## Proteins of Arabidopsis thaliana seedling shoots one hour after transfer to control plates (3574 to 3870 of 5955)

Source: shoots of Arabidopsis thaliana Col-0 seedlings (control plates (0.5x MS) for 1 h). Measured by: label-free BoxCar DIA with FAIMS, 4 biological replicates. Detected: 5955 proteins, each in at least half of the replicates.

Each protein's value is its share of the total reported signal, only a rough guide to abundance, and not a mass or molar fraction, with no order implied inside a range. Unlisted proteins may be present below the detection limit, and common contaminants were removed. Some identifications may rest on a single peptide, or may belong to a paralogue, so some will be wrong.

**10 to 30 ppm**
- ABCC2, ABC transporter C family member 2 [Q42093]
- ABCI21, ABC transporter I family member 21 [Q9XF19]
- ABH1, Nuclear cap-binding protein subunit 1 [Q9SIU2]
- ACS, Acetyl-coenzyme A synthetase, chloroplastic/glyoxysomal [B9DGD6]
- ACS12, Probable aminotransferase ACS12 [Q8GYY0]
- ADNT1, Mitochondrial adenine nucleotide transporter ADNT1 [O04619]
- AERO2, Endoplasmic reticulum oxidoreductin-2 [Q7X9I4]
- AFPH2, AFP homolog 2 [Q9SV55]
- AP1M2, AP-1 complex subunit mu-2 [O22715]
- AP3BA, AP3-complex subunit beta-A [Q9M2T1]
- APR3, 5'-adenylylsulfate reductase 3, chloroplastic [P92980]
- APUM5, Pumilio homolog 5 [Q9LJX4]
- ARP7, Actin-related protein 7 [Q8L4Y5]
- At1g09150, pseudouridine synthase and archaeosine transglycosylase (PUA) domain-containing protein [AT1G09150]
- At1g09870, histidine acid phosphatase family protein [AT1G09870]
- At1g10510, RNI-like superfamily protein [AT1G10510]
- AT1G13990, plant/protein
- AT1G15420.1, WD repeat protein
- AT1G15860, defective in cullin neddylation protein (DUF298)
- At1g16730, Uncharacterized protein At1g16730 [AT1G16730]
- At1g19430, Probable methyltransferase PMT28 [Q9LN50]
- At1g21500, (thale cress) hypothetical protein [AT1G21500]
- At1g21660, Chaperone DnaJ-domain superfamily protein [AT1G21660]
- AT1G22660, Polynucleotide adenylyltransferase family protein
- At1g24050, RNA-processing%2C Lsm domain-containing protein [AT1G24050]
- AT1G25260.1, Ribosomal protein L10 family protein
- AT1G27540.1, F-box protein (DUF295)
- AT1G27752, Ubiquitin system component Cue protein
- At1g28670, GDSL esterase/lipase At1g28670 [Q38894]
- AT1G30240, proline-%2C glutamic acid/leucine-rich protein
- At1g32520, TLDc domain protein [AT1G32520]
- AT1G35340, ATP-dependent protease La (LON) domain protein
- At1g50450, Saccharopine dehydrogenase [AT1G50450]
- At1g51730, Ubiquitin-conjugating enzyme family protein [AT1G51730]
- At1g61900, Uncharacterized GPI-anchored protein At1g61900 [Q8GUI4]
- At1g64490, DEK%2C chromatin associated protein [AT1G64490]
- At1g66530, Arginine--tRNA ligase, cytoplasmic [Q9C713]
- AT1G69510, cAMP-regulated phosphoprotein 19-related protein
- AT1G71240, chromosome-partitioning protein%2C putative (DUF639)
- AT1G72410, COP1-interacting protein-like protein
- AT1G73180, Eukaryotic translation initiation factor eIF2A family protein
- At1g75680, Endoglucanase 10 [Q8LCP6]
- At1g76810, eukaryotic translation initiation factor 2 (eIF-2) family protein [AT1G76810]
- At1g77670, Pyridoxal phosphate (PLP)-dependent transferases superfamily protein [AT1G77670]
- AT1G78915, Tetratricopeptide repeat (TPR)-like superfamily protein
- At2g07732, Ribulose bisphosphate carboxylase large chain%2C catalytic domain-containing protein [AT2G07732]
- AT2G11000, MAK10 homologue
- AT2G17930.1, Phosphatidylinositol 3- and 4-kinase family protein with FAT domain-containing protein
- At2g18510, RNA-binding (RRM/RBD/RNP motifs) family protein [AT2G18510]
- At2g20920, chaperone (DUF3353) [AT2G20920]
- At2g21860, violaxanthin de-epoxidase-like protein [AT2G21860]
- AT2G23820, Metal-dependent phosphohydrolase
- AT2G23890, HAD-superfamily hydrolase%2C subfamily IG%2C 5'-nucleotidase
- At2g25800, elongation factor Ts (DUF810) [AT2G25800]
- AT2G26780, ARM repeat superfamily protein
- At2g29320, Tropinone reductase homolog At2g29320 [Q9ZW15]
- At2g30710, Ypt/Rab-GAP domain of gyp1p superfamily protein [AT2G30710]
- AT2G37050, Leucine-rich repeat protein kinase family protein
- At2g38610, KH domain-containing protein At2g38610 [Q9ZVI3]
- At2g41380, S-adenosyl-L-methionine-dependent methyltransferases superfamily protein [AT2G41380]
- AT2G46100, Nuclear transport factor 2 (NTF2) family protein
- AT3G01980, NAD(P)-binding Rossmann-fold superfamily protein
- AT3G03340, LUC7 related protein
- AT3G06640, PAS domain-containing protein tyrosine kinase family protein
- At3g07660, flocculation protein (DUF1296) [AT3G07660]
- AT3G07670, Rubisco methyltransferase family protein
- AT3G12915.1, Ribosomal protein S5/Elongation factor G/III/V family protein
- At3g13150, Pentatricopeptide repeat-containing protein At3g13150 [Q9LK58]
- At3g17020, Adenine nucleotide alpha hydrolases-like superfamily protein [AT3G17020]
- At3g17770, Dihydroxyacetone kinase [AT3G17770]
- At3g18390, CRS1 / YhbY (CRM) domain-containing protein [AT3G18390]
- At3g18790, pre-mRNA-splicing factor ISY1-like protein [AT3G18790]
- AT3G19990, E3 ubiquitin-protein ligase
- At3g20800, Cell differentiation%2C Rcd1-like protein [AT3G20800]
- At3g22850, aluminum induced protein with YGL and LRDR motifs [AT3G22850]
- At3g27050, plant/protein [AT3G27050]
- At3g48460, GDSL esterase/lipase At3g48460 [Q9STM6]
- At3g52155, Uncharacterized protein At3g52155, chloroplastic [Q94BY1]
- At3g52640/At3g52650, Nicastrin [Q8GUM5]
- AT3G54760, dentin sialophosphoprotein-like protein
- AT3G57220.1, Glycosyl transferase family 4 protein
- At3g59840, allyl alcohol dehydrogenase-like protein [AT3G59840]
- AT3G61540.1, alpha/beta-Hydrolases superfamily protein
- At4g01897, dihydroorotate dehydrogenase [AT4G01897]
- AT4G10060.1, Beta-glucosidase%2C GBA2 type family protein
- AT4G10750.1, Phosphoenolpyruvate carboxylase family protein
- AT4G14930, Survival protein SurE-like phosphatase/nucleotidase
- At4g16260, Probable glucan endo-1,3-beta-glucosidase At4g16260 [Q8VZJ2]
- At4g17550, Putative glycerol-3-phosphate transporter 4 [O23596]
- At4g20150, excitatory amino acid transporter [AT4G20150]
- AT4G22720.1, Actin-like ATPase superfamily protein
- At4g24780, Probable pectate lyase 18 [Q9C5M8]
- At4g29590, S-adenosyl-L-methionine-dependent methyltransferases superfamily protein [AT4G29590]
- AT4G33540, metallo-beta-lactamase family protein
- At4g36750, Probable NAD(P)H dehydrogenase (quinone) FQR1-like 2 [O23207]
- At5g01210, HXXXD-type acyl-transferase family protein [AT5G01210]
- AT5G08580.1, Calcium-binding EF hand family protein
- AT5G11500, coiled-coil protein
- At5g12410, THUMP domain-containing protein [AT5G12410]
- At5g13560, structural maintenance of chromosomes protein [AT5G13560]
- AT5G15270, RNA-binding KH domain-containing protein
- AT5G16280.1, Tetratricopeptide repeat (TPR)-like superfamily protein
- At5g16730, WEB family protein At5g16730, chloroplastic [Q9LFE4]
- AT5G18230, transcription regulator NOT2/NOT3/NOT5 family protein
- AT5G18420, CCR4-NOT transcription complex subunit
- At5g19050, alpha/beta-Hydrolases superfamily protein [AT5G19050]
- At5g22620, Probable 2-carboxy-D-arabinitol-1-phosphatase [Q9FNJ9]
- At5g27430, Signal peptidase complex subunit 3B [Q53YF3]
- AT5G30490, craniofacial development-like protein
- At5g38990, Probable receptor-like protein kinase At5g38990 [Q9FID9]
- At5g42720, Glycosyl hydrolase family 17 protein [AT5G42720]
- AT5G42770, Maf-like protein
- At5g49555, FAD/NAD(P)-binding oxidoreductase family protein [AT5G49555]
- At5g50860, Protein kinase superfamily protein [AT5G50860]
- AT5G53860, embryo defective 2737
- At5g57330, Galactose mutarotase-like superfamily protein [AT5G57330]
- At5g58480, Glucan endo-1,3-beta-glucosidase 9 [Q9FGH4]
- At5g58490, NAD(P)-binding Rossmann-fold superfamily protein [AT5G58490]
- AT5G62720.1, Integral membrane HPP family protein
- AT5G65760.1, Serine carboxypeptidase S28 family protein
- ATG3, Autophagy-related protein 3 [Q0WWQ1]
- AVT6A, Amino acid transporter AVT6A [Q9LI61]
- AXR1, NEDD8-activating enzyme E1 regulatory subunit AXR1 [P42744]
- B'ETA, Serine/threonine protein phosphatase 2A 59 kDa regulatory subunit B' eta isoform [Q9LU89]
- BCDH BETA1, 2-oxoisovalerate dehydrogenase subunit beta 1, mitochondrial [Q9SAV3]
- BIG2, Brefeldin A-inhibited guanine nucleotide-exchange protein 2 [Q9LZX8]
- BOLA2, Protein BOLA2 [Q9FIC3]
- C50, Chaperone protein dnaJ 50 [Q8GUN6]
- CALS9, Callose synthase 9 [Q9SFU6]
- CB5-A, Cytochrome b5 isoform A [Q9FDW8]
- CBSCBSPB1, CBS domain-containing protein CBSCBSPB1 [Q9FMV3]
- CCB3, Protein COFACTOR ASSEMBLY OF COMPLEX C SUBUNIT B CCB3, chloroplastic [Q8RWM7]
- CKA1, Casein kinase II subunit alpha-1 [Q08467]
- CKI1, Histidine kinase CKI1 [O22267]
- COG3, Conserved oligomeric Golgi complex subunit 3 [F4HQ84]
- COX1, Cytochrome c oxidase subunit 1 [P60620]
- CPK30, Calcium-dependent protein kinase 30 [Q9SSF8]
- CPSF160, Cleavage and polyadenylation specificity factor subunit 1 [Q9FGR0]
- CRY1, Cryptochrome-1 [Q43125]
- CSLC6, Probable xyloglucan glycosyltransferase 6 [Q9SRT3]
- CSP2, Cold shock protein 2 [Q41188]
- CYP71B28, Cytochrome P450 71B28 [Q9SAE3]
- CYP83B1, Cytochrome P450 83B1 [O65782]
- CYP86A2, Cytochrome P450 86A2 [O23066]
- CYTB5-B, Cytochrome b5 isoform B [O48845]
- DCP2, mRNA-decapping enzyme subunit 2 [Q8GW31]
- DEGP5, Protease Do-like 5, chloroplastic [Q9SEL7]
- DET1, Light-mediated development protein DET1 [P48732]
- DRT102, DNA damage-repair/toleration protein DRT102 [Q05212]
- ECA3, Calcium-transporting ATPase 3, endoplasmic reticulum-type [Q9SY55]
- ECHIA, Probable enoyl-CoA hydratase 1, peroxisomal [Q6NL24]
- EDS1, Protein EDS1 [Q9SU72]
- EHD1, EH domain-containing protein 1 [Q94CF0]
- EIF(ISO)4E, Eukaryotic translation initiation factor isoform 4E [O04663]
- ERD6, Sugar transporter ERD6 [O04036]
- EXLB1, Expansin-like B1 [O23547]
- EXPA8, Expansin-A8 [O22874]
- EXPB3, Expansin-B3 [Q9M0I2]
- FHY1, Flavin mononucleotide hydrolase 1, chloroplatic [Q84VZ1]
- FKBP15-2, Peptidyl-prolyl cis-trans isomerase FKBP15-2 [Q38936]
- FPP4, Filament-like plant protein 4 [Q0WSY2]
- G6PD5, Glucose-6-phosphate 1-dehydrogenase 5, cytoplasmic [Q9LK23]
- GAE1, UDP-glucuronate 4-epimerase 1 [Q9M0B6]
- GAMMACA3, Gamma carbonic anhydrase 3, mitochondrial [Q94AU7]
- GAT1, Thioredoxin M3, chloroplastic [Q9SEU7]
- GFA2, Chaperone protein dnaJ GFA2, mitochondrial [Q8GWW8]
- GNAT7, GCN5-related N-acetyltransferase 7, chloroplastic [Q94AC8]
- GPAT8, Probable glycerol-3-phosphate acyltransferase 8 [Q5XF03]
- GSTU24, Glutathione S-transferase U24 [Q9SHH6]
- HCAR, 7-hydroxymethyl chlorophyll a reductase, chloroplastic [Q8GS60]
- HCF107, Protein high chlorophyll fluorescent 107 [Q8RWG2]
- HISN7, Bifunctional phosphatase IMPL2, chloroplastic [Q6NPM8]
- HSP21.7, 21.7 kDa class VI heat shock protein [Q9FIT9]
- HTR4, Histone H3.3 [P59169]
- IBR3, Probable acyl-CoA dehydrogenase IBR3 [Q8RWZ3]
- IJ, Protein Iojap, chloroplastic [Q9LDY9]
- ILL2, IAA-amino acid hydrolase ILR1-like 2 [P54970]
- IMP1B, Mitochondrial ATP-independent inner membrane protease subunit 2 [Q84VZ6]
- INVA, Alkaline/neutral invertase A, mitochondrial [Q9FXA8]
- IPUT1, Inositol phosphorylceramide glucuronosyltransferase 1 [Q8GWB7]
- IQD31, Protein IQ-DOMAIN 31 [Q8L4D8]
- IREH1, Probable serine/threonine protein kinase IREH1 [F4J6F6]
- ISE2, DExH-box ATP-dependent RNA helicase DExH15 chloroplastic [B9DFG3]
- ISPE, 4-diphosphocytidyl-2-C-methyl-D-erythritol kinase, chloroplastic [O81014]
- IWS1, Protein IWS1 homolog 1 [F4ICK8]
- JAL14, Jacalin-related lectin 14 [F4I837]
- JAL45, Jacalin-related lectin 45 [Q9FNM2]
- JAR1, Jasmonoyl--L-amino acid synthetase JAR1 [Q9SKE2]
- KEG, E3 ubiquitin-protein ligase KEG [Q9FY48]
- KNAT4/KNAT3, Homeobox protein knotted-1-like 4 [P48001]
- KPHMT1, 3-methyl-2-oxobutanoate hydroxymethyltransferase 1, mitochondrial [O82357]
- LA1, La protein 1 [Q93ZV7]
- LIR1, Light-regulated protein 1, chloroplastic [Q96500]
- LKR/SDH, Alpha-aminoadipic semialdehyde synthase [Q9SMZ4]
- MAP1D, Methionine aminopeptidase 1D, chloroplastic/mitochondrial [Q9FV50]
- MCCA, Methylcrotonoyl-CoA carboxylase subunit alpha, mitochondrial [Q42523]
- MEE23, Monolignol oxidoreductase AtBBE-like 15 [O64743]
- MIK2, MDIS1-interacting receptor like kinase 2 [Q8VZG8]
- MitHPPK/DHPS, Folate synthesis bifunctional protein, mitochondrial [Q9SZV3]
- MOCS2, Molybdopterin synthase catalytic subunit [O22827]
- MSD2, Superoxide dismutase [Mn] 2, mitochondrial [Q9LYK8]
- MSRB2, Peptide methionine sulfoxide reductase B2, chloroplastic [Q9C5C8]
- MT-CYB, Cytochrome b [P42792]
- MTK, Methylthioribose kinase [Q9C6D2]
- MYOB1, Myosin-binding protein 1 [F4HXQ7]
- NCA1, Protein NCA1 [Q9M2V1]
- NDB1, External alternative NAD(P)H-ubiquinone oxidoreductase B1, mitochondrial [Q1JPL4]
- NHL12, NDR1/HIN1-like protein 12 [Q9SJ54]
- NHX1, Sodium/hydrogen exchanger 1 [Q68KI4]
- NIFU2, NifU-like protein 2, chloroplastic [Q93W20]
- NIT2, Nitrilase 2 [P32962]
- NOL, Chlorophyll(ide) b reductase NOL, chloroplastic [Q8LEU3]
- NRPB2, DNA-directed RNA polymerase II subunit 2 [P38420]
- NUP205, Nuclear pore complex protein NUP205 [F4KBW6]
- OFUT36, O-fucosyltransferase 36 [Q9FK30]
- P67, Pentatricopeptide repeat-containing protein At4g16390, chloroplastic [Q8GWE0]
- PCNA2, Proliferating cell nuclear antigen 2 [Q9ZW35]
- PDC2, Pyruvate decarboxylase 2 [Q9FFT4]
- PDIL1-3, Protein disulfide isomerase-like 1-3 [Q8VX13]
- PDIL5-4, Protein disulfide-isomerase 5-4 [Q9T042]
- PDK, [Pyruvate dehydrogenase (acetyl-transferring)] kinase, mitochondrial [Q9SBJ1]
- PER16, Peroxidase 16 [Q96518]
- PER71, Peroxidase 71 [Q43387]
- PERK1, Proline-rich receptor-like protein kinase PERK1 [Q9LV48]
- PFD6, Prefoldin subunit 6 [Q2HIK4]
- PGDH2, D-3-phosphoglycerate dehydrogenase 2, chloroplastic [O04130]
- PME18, Pectinesterase/pectinesterase inhibitor 18 [Q1JPL7]
- PP2A2, Serine/threonine-protein phosphatase PP2A-2 catalytic subunit [Q07098]
- PP2A5, Serine/threonine-protein phosphatase PP2A-5 catalytic subunit [O04951]
- PPI1, Proton pump-interactor 1 [O23144]
- PRA1B4, PRA1 family protein B4 [O80915]
- PRA1F2, PRA1 family protein F2 [Q9C889]
- PTEN2A, Phosphatidylinositol 3,4,5-trisphosphate 3-phosphatase and protein-tyrosine-phosphatase PTEN2A [Q9LT75]
- PTST, Protein PTST, chloroplastic [Q94AX2]
- PU1, Pullulanase 1, chloroplastic [Q8GTR4]
- PUMY, Pseudouridine-5'-phosphate glycosidase [Q84K35]
- PYRR, Riboflavin biosynthesis protein PYRR, chloroplastic [Q9STY4]
- QS, Quinolinate synthase, chloroplastic [Q9FGS4]
- RABA1A, Ras-related protein RABA1a [P28185]
- RABA1G, Ras-related protein RABA1g [Q9LK99]
- RABA4A, Ras-related protein RABA4a [Q9FJN8]
- RAP, RAP domain-containing protein, chloroplastic [Q8VZE7]
- RBCX1, Chaperonin-like RBCX protein 1, chloroplastic [Q94AU9]
- RGGB, RGG repeats nuclear RNA binding protein B [O23593]
- RGLG1, E3 ubiquitin-protein ligase RGLG1 [Q9SS90]
- RKL1, Probable inactive receptor kinase At1g48480 [Q9LP77]
- RLP29, Receptor like protein 29 [Q9SJH6]
- RPL5B, Large ribosomal subunit protein uL18y [P49227]
- rps5, Small ribosomal subunit protein uS5c [P93014]
- RRP44A, Exosome complex exonuclease RRP44 homolog A [Q9SHL7]
- RUS6, Protein root UVB sensitive 6 [Q93YU2]
- SAC6, Phosphoinositide phosphatase SAC6 [Q7X911]
- SAC9, Probable phosphoinositide phosphatase SAC9 [Q7XZU0]
- SAT3, Serine acetyltransferase 3, mitochondrial [Q39218]
- SBT1.7, Subtilisin-like protease SBT1.7 [O65351]
- SCP2, Sterol carrier protein 2 [Q9FMN0]
- SECA2, Protein translocase subunit SECA2, chloroplastic [D8WUA4]
- SGT1B, Protein SGT1 homolog B [Q9SUT5]
- SH3P2, SH3 domain-containing protein 2 [Q8VWF1]
- SOT17, Cytosolic sulfotransferase 17 [Q9FZ80]
- SOT18, Cytosolic sulfotransferase 18 [Q9C9C9]
- SPP3B, Probable sucrose-phosphatase 3b [Q93XN8]
- SPT16, FACT complex subunit SPT16 [O82491]
- SR34A, Serine/arginine-rich splicing factor SR34A [A2RVS6]
- STP4, Sugar transport protein 4 [Q39228]
- STR16, Thiosulfate sulfurtransferase 16, chloroplastic [Q39129]
- SYP22, Syntaxin-22 [P93654]
- TENA_E, Bifunctional TENA-E protein [Q9ASY9]
- TGD4, Protein TRIGALACTOSYLDIACYLGLYCEROL 4, chloroplastic [Q9M903]
- THO1, THO complex subunit 1 [Q93VM9]
- TIC100, Protein TIC 100 [Q8LPR8]
- TIM44-2, Mitochondrial import inner membrane translocase subunit TIM44-2 [Q5XF06]
- TMN8, Transmembrane 9 superfamily member 8 [F4KIB2]
- TOC132, Translocase of chloroplast 132, chloroplastic [Q9SLF3]
- TOM40-1, Mitochondrial import receptor subunit TOM40-1 [Q9LHE5]
- TON1A, Protein TONNEAU 1a [Q9FQ25]
- TON2, Probable serine/threonine-protein phosphatase 2A regulatory subunit B'' subunit TON2 [Q9FEE2]
- TPK1, Thiamine pyrophosphokinase 1 [B9DGU7]
- TPL, Protein TOPLESS [Q94AI7]
- TPR2, Topless-related protein 2 [Q9LRZ0]
- U1A, U1 small nuclear ribonucleoprotein A [Q39244]
- UBC7, Ubiquitin-conjugating enzyme E2 7 [Q42540]
- UGT71C5, UDP-glycosyltransferase 71C5 [Q9FE68]
- UGT76C1, UDP-glycosyltransferase 76C1 [Q9FI99]
- UGT92A1, UDP-glycosyltransferase 92A1 [Q9LXV0]
- VAC14, Protein VAC14 homolog [Q9ZU97]
- VAMP711, Vesicle-associated membrane protein 711 [O49377]
- VHA-E3, V-type proton ATPase subunit E3 [P0CAN7]
- VPS20.1, Vacuolar protein sorting-associated protein 20 homolog 1 [Q8GXN6]
- VPS32.2, Vacuolar protein sorting-associated protein 32 homolog 2 [Q9SZE4]
- VSP1, Vegetative storage protein 1 [O49195]
- VTI11, Vesicle transport v-SNARE 11 [Q9SEL6]
- WHY2, Single-stranded DNA-binding protein WHY2, mitochondrial [Q8VYF7]
- XI-D, Myosin-10 [F4IVR7]
- XTH17/XTH18/XTH20, Probable xyloglucan endotransglucosylase/hydrolase protein 17 [O80803]
- YBEY, Endoribonuclease YBEY, chloroplastic [Q8L5Z4]
- ycf2-A, Protein Ycf2 [P56786]